Bacteroides thetaiotaomicron Glutamate/gamma-aminobutyrate anti-porter (BT_2573) [Q8A4M6]

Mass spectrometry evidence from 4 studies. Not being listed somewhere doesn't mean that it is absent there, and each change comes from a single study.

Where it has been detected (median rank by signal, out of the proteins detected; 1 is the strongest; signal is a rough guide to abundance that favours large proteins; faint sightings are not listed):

- cultured cells — #870 of 1900 (3 studies, 420 to 910)

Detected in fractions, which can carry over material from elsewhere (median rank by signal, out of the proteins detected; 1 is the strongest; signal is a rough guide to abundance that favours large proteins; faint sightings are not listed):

- cultured cells, membranes — #100 of 3200 (1 study)

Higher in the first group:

- BT1221 (G6PDH) deletion vs wild type — whole cells of Bacteroides thetaiotaomicron VPI-5482 — 19-fold (n=6)
- rokA (glucokinase) deletion vs wild type — whole cells of Bacteroides thetaiotaomicron VPI-5482 — 17-fold (n=5)
- rokA deletion in ppGpp0 background vs ppGpp0 alone — whole cells of Bacteroides thetaiotaomicron VPI-5482 — 6.3-fold (n=6)

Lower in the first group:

- bamH deletion vs wild type — total membrane fraction of Bacteroides thetaiotaomicron VPI-5482 cultured anaerobically in rich medium — 1.9-fold (n=3)
- ppGpp0 in rokA deletion vs rokA deletion alone — whole cells of Bacteroides thetaiotaomicron VPI-5482 — 1.9-fold (n=5)